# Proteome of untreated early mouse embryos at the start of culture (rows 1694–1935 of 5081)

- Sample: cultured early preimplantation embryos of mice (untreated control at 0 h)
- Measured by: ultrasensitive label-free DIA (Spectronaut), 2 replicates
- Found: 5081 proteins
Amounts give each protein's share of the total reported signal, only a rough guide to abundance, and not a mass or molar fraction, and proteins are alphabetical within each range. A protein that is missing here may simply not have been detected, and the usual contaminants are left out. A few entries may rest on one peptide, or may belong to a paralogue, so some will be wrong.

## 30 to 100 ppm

| Symbol | Accession | Protein name |
| --- | --- | --- |
| Abce1 | P61222 | ATP-binding cassette sub-family E member 1 |
| Abhd4 | Q8VD66 | (Lyso)-N-acylphosphatidylethanolamine lipase |
| Abi1 | Q8CBW3 | Abl interactor 1 |
| Abl1 | P00520 | Tyrosine-protein kinase ABL1 |
| Abraxas2 | Q3TCJ1 | BRISC complex subunit Abraxas 2 |
| Acad11 | Q80XL6 | Acyl-CoA dehydrogenase family member 11 |
| Acads | Q07417 | Short-chain specific acyl-CoA dehydrogenase, mitochondrial |
| Acsl4 | Q9QUJ7 | Long-chain-fatty-acid--CoA ligase 4 |
| Actl6a | Q9Z2N8 | Actin-like protein 6A |
| Afg3l1 | Q920A7 | Mitochondrial inner membrane m-AAA protease component AFG3L1 |
| Aida | Q8C4Q6 | Axin interactor, dorsalization-associated protein |
| Amfr | Q9R049 | E3 ubiquitin-protein ligase AMFR |
| Ap1g1 | P22892 | AP-1 complex subunit gamma-1 |
| Ap3b1 | Q9Z1T1 | AP-3 complex subunit beta-1 |
| Api5 | O35841 | Apoptosis inhibitor 5 |
| Arf4 | P61750 | ADP-ribosylation factor 4 |
| Arhgap17 | Q3UIA2 | Rho GTPase-activating protein 17 |
| Arhgap28 | Q8BN58 | Rho GTPase-activating protein 28 |
| Asf1b | Q9DAP7 | Histone chaperone ASF1B |
| Atl2 | Q6PA06 | Atlastin-2 |
| Atp1a4 | Q9WV27 | Sodium/potassium-transporting ATPase subunit alpha-4 |
| Atp9a | O70228 | Probable phospholipid-transporting ATPase IIA |
| Aurkc | O88445 | Aurora kinase C |
| Aven | Q9D9K3 | Cell death regulator Aven |
| Bcl7c | O08664 | B-cell CLL/lymphoma 7 protein family member C |
| Cab39 | Q06138 | Calcium-binding protein 39 |
| Cars2 | Q8BYM8 | Probable cysteine--tRNA ligase, mitochondrial |
| Ccdc6 | D3YZP9 | Coiled-coil domain-containing protein 6 |
| Ccdc69 | Q3TCJ8 | Coiled-coil domain-containing protein 69 |
| Cdk2 | P97377 | Cyclin-dependent kinase 2 |
| Cds1 | P98191 | Phosphatidate cytidylyltransferase 1 |
| Chmp2b | Q8BJF9 | Charged multivesicular body protein 2b |
| Chordc1 | Q9D1P4 | Cysteine and histidine-rich domain-containing protein 1 |
| Clic4 | Q9QYB1 | Chloride intracellular channel protein 4 |
| Clint1 | Q99KN9 | Clathrin interactor 1 |
| Clns1a | Q61189 | Methylosome subunit pICln |
| Cmas | Q99KK2 | N-acylneuraminate cytidylyltransferase |
| Cpne3 | Q8BT60 | Copine-3 |
| Cpsf2 | O35218 | Cleavage and polyadenylation specificity factor subunit 2 |
| Cpsf3 | Q9QXK7 | Cleavage and polyadenylation specificity factor subunit 3 |
| Crip2 | Q9DCT8 | Cysteine-rich protein 2 |
| Crnkl1 | P63154 | Crooked neck-like protein 1 |
| Csnk2a1 | Q60737 | Casein kinase II subunit alpha |
| Cst3 | P21460 | Cystatin-C |
| Cwc25 | Q9DBF7 | Pre-mRNA-splicing factor CWC25 homolog |
| Dab2 | P98078 | Disabled homolog 2 |
| Dazl | Q64368 | Deleted in azoospermia-like |
| Dcaf11 | Q91VU6 | DDB1- and CUL4-associated factor 11 |
| Dclre1a | Q9JIC3 | DNA cross-link repair 1A protein |
| Dda1 | Q9D9Z5 | DET1- and DDB1-associated protein 1 |
| Ddx11 | Q6AXC6 | ATP-dependent DNA helicase DDX11 |
| Ddx42 | Q810A7 | ATP-dependent RNA helicase DDX42 |
| Dera | Q91YP3 | Deoxyribose-phosphate aldolase |
| Dipk2a | Q3USZ8 | Divergent protein kinase domain 2A |
| Dpcd | Q8BPA8 | Protein DPCD |
| Dpm1 | O70152 | Dolichol-phosphate mannosyltransferase subunit 1 |
| Drg1 | P32233 | Developmentally-regulated GTP-binding protein 1 |
| Edf1 | Q9JMG1 | Endothelial differentiation-related factor 1 |
| Eif5b | Q05D44 | Eukaryotic translation initiation factor 5B |
| Eipr1 | Q8K0G5 | EARP and GARP complex-interacting protein 1 |
| Emc6 | Q9CQW0 | ER membrane protein complex subunit 6 |
| Ensa | P60840 | Alpha-endosulfine |
| Eny2 | Q9JIX0 | Transcription and mRNA export factor ENY2 |
| Erlin1 | Q91X78 | Erlin-1 |
| Ermp1 | Q3UVK0 | Endoplasmic reticulum metallopeptidase 1 |
| Esrp2 | Q8K0G8 | Epithelial splicing regulatory protein 2 |
| Ethe1 | Q9DCM0 | Persulfide dioxygenase ETHE1, mitochondrial |
| Exosc4 | Q921I9 | Exosome complex component RRP41 |
| Fam98a | Q3TJZ6 | Protein FAM98A |
| Fbp2 | P70695 | Fructose-1,6-bisphosphatase isozyme 2 |
| Fnbp4 | Q6ZQ03 | Formin-binding protein 4 |
| Gatad2a | Q8CHY6 | Transcriptional repressor p66 alpha |
| Gna11 | P21278 | Guanine nucleotide-binding protein subunit alpha-11 |
| Gnl1 | P36916 | Guanine nucleotide-binding protein-like 1 |
| Gripap1 | Q8VD04 | GRIP1-associated protein 1 |
| Gtse1 | Q8R080 | G2 and S phase-expressed protein 1 |
| H2bc26 | Q8CGP0 | Histone H2B type 3-B |
| Hadh | Q61425 | Hydroxyacyl-coenzyme A dehydrogenase, mitochondrial |
| Hgs | Q99LI8 | Hepatocyte growth factor-regulated tyrosine kinase substrate |
| Hm13 | Q9D8V0 | Signal peptide peptidase |
| Hmgb3 | O54879 | High mobility group protein B3 |
| Hmox2 | O70252 | Heme oxygenase 2 |
| Hnrnpm | Q9D0E1 | Heterogeneous nuclear ribonucleoprotein M |
| Hp1bp3 | Q3TEA8 | Heterochromatin protein 1-binding protein 3 |
| Ifit1 | Q64282 | Antiviral innate immune response effector IFIT1 |
| Igsf8 | Q8R366 | Immunoglobulin superfamily member 8 |
| Il1rap | Q61730 | Interleukin-1 receptor accessory protein |
| Izumo1r | Q9EQF4 | Sperm-egg fusion protein Juno |
| Kiaa0513 | Q8R0A7 | Uncharacterized protein KIAA0513 |
| Kiaa2013 | Q91X21 | Uncharacterized protein KIAA2013 |
| Kif14 | L0N7N1 | Kinesin-like protein KIF14 |
| Kif20a | P97329 | Kinesin-like protein KIF20A |
| Kifc1 | Q9QWT9 | Kinesin-like protein KIFC1 |
| Kpna6 | O35345 | Importin subunit alpha-7 |
| Lamtor2 | Q9JHS3 | Ragulator complex protein LAMTOR2 |
| Lclat1 | Q3UN02 | Lysocardiolipin acyltransferase 1 |
| Lmbrd2 | Q8C561 | G-protein coupled receptor-associated protein LMBRD2 |
| Lnpk | Q7TQ95 | Endoplasmic reticulum junction formation protein lunapark |
| Lrch4 | Q921G6 | Leucine-rich repeat and calponin homology domain-containing protein 4 |
| Maco1 | Q7TQE6 | Macoilin |
| Map1b | P14873 | Microtubule-associated protein 1B |
| Map1lc3a | Q91VR7 | Microtubule-associated protein 1 light chain 3 alpha |
| Map2k4 | P47809 | Dual specificity mitogen-activated protein kinase kinase 4 |
| Mcm4 | P49717 | DNA replication licensing factor MCM4 |
| Metap1d | Q9CPW9 | Methionine aminopeptidase 1D, mitochondrial |
| Mink1 | Q9JM52 | Misshapen-like kinase 1 |
| Mlh1 | Q9JK91 | DNA mismatch repair protein Mlh1 |
| Mmab | Q9D273 | Corrinoid adenosyltransferase MMAB |
| Mrpl21 | Q9D1N9 | Large ribosomal subunit protein bL21m |
| Msh2 | P43247 | DNA mismatch repair protein Msh2 |
| Msrb3 | Q8BU85 | Methionine-R-sulfoxide reductase B3, mitochondrial |
| Mtch1 | Q791T5 | Mitochondrial carrier homolog 1 |
| Mtfr2 | Q8VED8 | Mitochondrial fission regulator 2 |
| Mtx2 | O88441 | Metaxin-2 |
| Mvb12a | Q78HU3 | Multivesicular body subunit 12A |
| Myo10 | F8VQB6 | Unconventional myosin-X |
| Myo1c | Q9WTI7 | Unconventional myosin-Ic |
| Nampt | Q99KQ4 | Nicotinamide phosphoribosyltransferase |
| Nat14 | Q8BVG8 | Probable N-acetyltransferase 14 |
| Nbr1 | P97432 | Next to BRCA1 gene 1 protein |
| Ncald | Q91X97 | Neurocalcin-delta |
| Ndfip1 | Q8R0W6 | NEDD4 family-interacting protein 1 |
| Ndufa6 | Q9CQZ5 | NADH dehydrogenase [ubiquinone] 1 alpha subcomplex subunit 6 |
| Ndufc2 | Q9CQ54 | NADH dehydrogenase [ubiquinone] 1 subunit C2 |
| Ndufs4 | Q9CXZ1 | NADH dehydrogenase [ubiquinone] iron-sulfur protein 4, mitochondrial |
| Necap2 | Q9D1J1 | Adaptin ear-binding coat-associated protein 2 |
| Nherf1 | P70441 | Na(+)/H(+) exchange regulatory cofactor NHE-RF1 |
| Nhlrc2 | Q8BZW8 | NHL repeat-containing protein 2 |
| Niban2 | Q8R1F1 | Protein Niban 2 |
| Ninj2 | Q9JL89 | Ninjurin-2 |
| Nkrf | Q8BY02 | NF-kappa-B-repressing factor |
| Nmt1 | O70310 | Glycylpeptide N-tetradecanoyltransferase 1 |
| Nptn | P97300 | Neuroplastin |
| Nubpl | Q9CWD8 | Iron-sulfur cluster transfer protein NUBPL |
| Nudt9 | Q8BVU5 | ADP-ribose pyrophosphatase, mitochondrial |
| Nup37 | Q9CWU9 | Nucleoporin Nup37 |
| Nusap1 | Q9ERH4 | Nucleolar and spindle-associated protein 1 |
| Oard1 | Q8R5F3 | ADP-ribose glycohydrolase OARD1 |
| Ociad1 | Q9CRD0 | OCIA domain-containing protein 1 |
| Osbpl8 | B9EJ86 | Oxysterol-binding protein-related protein 8 |
| Otulin | Q3UCV8 | Ubiquitin thioesterase otulin |
| Oxct1 | Q9D0K2 | Succinyl-CoA:3-ketoacid coenzyme A transferase 1, mitochondrial |
| Paat | Q9D2Q3 | ATPase PAAT |
| Pacs1 | Q8K212 | Phosphofurin acidic cluster sorting protein 1 |
| Patl2 | A2ARM1 | Protein PAT1 homolog 2 |
| Pcbd2 | Q9CZL5 | Pterin-4-alpha-carbinolamine dehydratase 2 |
| Pcmt1 | P23506 | Protein-L-isoaspartate(D-aspartate) O-methyltransferase |
| Pdha2 | P35487 | Pyruvate dehydrogenase E1 component subunit alpha, testis-specific form, mitochondrial |
| Pepd | Q11136 | Xaa-Pro dipeptidase |
| Pex5 | O09012 | Peroxisomal targeting signal 1 receptor |
| Pfkl | P12382 | ATP-dependent 6-phosphofructokinase, liver type |
| Phf5a | P83870 | PHD finger-like domain-containing protein 5A |
| Pigk | Q9CXY9 | GPI-anchor transamidase |
| Pin1 | Q9QUR7 | Peptidyl-prolyl cis-trans isomerase NIMA-interacting 1 |
| Pip4k2c | Q91XU3 | Phosphatidylinositol 5-phosphate 4-kinase type-2 gamma |
| Pld3 | O35405 | 5'-3' exonuclease PLD3 |
| Pmm2 | Q9Z2M7 | Phosphomannomutase 2 |
| Pnpt1 | Q8K1R3 | Polyribonucleotide nucleotidyltransferase 1, mitochondrial |
| Polr2d | Q9D7M8 | DNA-directed RNA polymerase II subunit RPB4 |
| Ppil1 | Q9D0W5 | Peptidyl-prolyl cis-trans isomerase-like 1 |
| Ppp5c | Q60676 | Serine/threonine-protein phosphatase 5 |
| Ppt2 | O35448 | Lysosomal thioesterase PPT2 |
| Prkag1 | O54950 | 5'-AMP-activated protein kinase subunit gamma-1 |
| Prodh | Q9WU79 | Proline dehydrogenase 1, mitochondrial |
| Prpf19 | Q99KP6 | Pre-mRNA-processing factor 19 |
| Psmd8 | Q9CX56 | 26S proteasome non-ATPase regulatory subunit 8 |
| Pter | Q60866 | N-acetyltaurine hydrolase |
| Pts | Q9R1Z7 | 6-pyruvoyl tetrahydrobiopterin synthase |
| Q91V76 | Q91V76 | Ester hydrolase C11orf54 homolog |
| Rab32 | Q9CZE3 | Ras-related protein Rab-32 |
| Rars2 | Q3U186 | Probable arginine--tRNA ligase, mitochondrial |
| Rbm14 | Q8C2Q3 | RNA-binding protein 14 |
| Rbm38 | Q62176 | RNA-binding protein 38 |
| Rbmxl1 | Q91VM5 | RNA binding motif protein, X-linked-like-1 |
| Rdh10 | Q8VCH7 | Retinol dehydrogenase 10 |
| Rfc4 | Q99J62 | Replication factor C subunit 4 |
| Rictor | Q6QI06 | Rapamycin-insensitive companion of mTOR |
| Rimkla | Q6PFX8 | N-acetylaspartylglutamate synthase A |
| Rpl37a | P61514 | Large ribosomal subunit protein eL43 |
| Rps6ka1 | P18653 | Ribosomal protein S6 kinase alpha-1 |
| Rtl5 | Q5DTT4 | Retrotransposon Gag-like protein 5 |
| Sar1b | Q9CQC9 | Small COPII coat GTPase SAR1B |
| Saraf | Q8R3Q0 | Store-operated calcium entry-associated regulatory factor |
| Scrn1 | Q9CZC8 | Secernin-1 |
| Sec22b | O08547 | Vesicle-trafficking protein SEC22b |
| Sec63 | Q8VHE0 | Translocation protein SEC63 homolog |
| Selenoo | Q9DBC0 | Protein adenylyltransferase SelO, mitochondrial |
| Sephs2 | P97364 | Selenide, water dikinase 2 |
| Sf3a3 | Q9D554 | Splicing factor 3A subunit 3 |
| Sf3b1 | Q99NB9 | Splicing factor 3B subunit 1 |
| Sh3gl1 | Q62419 | Endophilin-A2 |
| Sin3a | Q60520 | Paired amphipathic helix protein Sin3a |
| Slc11a2 | P49282 | Natural resistance-associated macrophage protein 2 |
| Slc25a15 | Q9WVD5 | Mitochondrial ornithine transporter 1 |
| Slc25a35 | Q5SWT3 | Solute carrier family 25 member 35 |
| Smc4 | Q8CG47 | Structural maintenance of chromosomes protein 4 |
| Smchd1 | Q6P5D8 | Structural maintenance of chromosomes flexible hinge domain-containing protein 1 |
| Smu1 | Q3UKJ7 | WD40 repeat-containing protein SMU1 |
| Snap29 | Q9ERB0 | Synaptosomal-associated protein 29 |
| Spcs1 | Q9D958 | Signal peptidase complex subunit 1 |
| Spdl1 | Q923A2 | Protein Spindly |
| Srpra | Q9DBG7 | Signal recognition particle receptor subunit alpha |
| Stambp | Q9CQ26 | STAM-binding protein |
| Sytl2 | Q99N50 | Synaptotagmin-like protein 2 |
| Tanc1 | Q0VGY8 | Protein TANC1 |
| Tbc1d14 | Q8CGA2 | TBC1 domain family member 14 |
| Tcf20 | Q9EPQ8 | Transcription factor 20 |
| Tcl1b1 | P56840 | Protein TCL1B1 |
| Tesk2 | Q8VCT9 | Dual specificity testis-specific protein kinase 2 |
| Tet3 | Q8BG87 | Methylcytosine dioxygenase TET3 |
| Tial1 | P70318 | Nucleolysin TIAR |
| Timm13 | P62075 | Mitochondrial import inner membrane translocase subunit Tim13 |
| Tln2 | Q71LX4 | Talin-2 |
| Tm9sf4 | Q8BH24 | Transmembrane 9 superfamily member 4 |
| Tmem123 | Q91Z22 | Porimin |
| Tmem126a | Q9D8Y1 | Transmembrane protein 126A |
| Tmem43 | Q9DBS1 | Transmembrane protein 43 |
| Tmem63b | Q3TWI9 | Mechanosensitive cation channel TMEM63B |
| Tmod3 | Q9JHJ0 | Tropomodulin-3 |
| Tnpo2 | Q99LG2 | Transportin-2 |
| Tp53bp1 | P70399 | TP53-binding protein 1 |
| Trappc1 | Q5NCF2 | Trafficking protein particle complex subunit 1 |
| Trappc13 | Q3TIR1 | Trafficking protein particle complex subunit 13 |
| Trappc2l | Q9JME7 | Trafficking protein particle complex subunit 2-like protein |
| Trim75 | Q3UWZ0 | Tripartite motif-containing protein 75 |
| Tsg101 | Q61187 | Tumor susceptibility gene 101 protein |
| Ttc38 | A3KMP2 | Tetratricopeptide repeat protein 38 |
| Ttk | P35761 | Dual specificity protein kinase TTK |
| Tyms | P07607 | Thymidylate synthase |
| Ube2e1 | P52482 | Ubiquitin-conjugating enzyme E2 E1 |
| Ublcp1 | Q8BGR9 | Ubiquitin-like domain-containing CTD phosphatase 1 |
| Ubxn4 | Q8VCH8 | UBX domain-containing protein 4 |
| Ufc1 | Q9CR09 | Ubiquitin-fold modifier-conjugating enzyme 1 |
| Use1 | Q9CQ56 | Vesicle transport protein USE1 |
| Vwa8 | Q8CC88 | von Willebrand factor A domain-containing protein 8 |
| Wbp2 | P97765 | WW domain-binding protein 2 |
| Wdr13 | Q91V09 | WD repeat-containing protein 13 |
| Xrcc4 | Q924T3 | DNA repair protein XRCC4 |
| Ythdf3 | Q8BYK6 | YTH domain-containing family protein 3 |
| Zfand6 | Q9DCH6 | AN1-type zinc finger protein 6 |
| Znfx1 | Q8R151 | NFX1-type zinc finger-containing protein 1 |
| Zw10 | O54692 | Centromere/kinetochore protein zw10 homolog |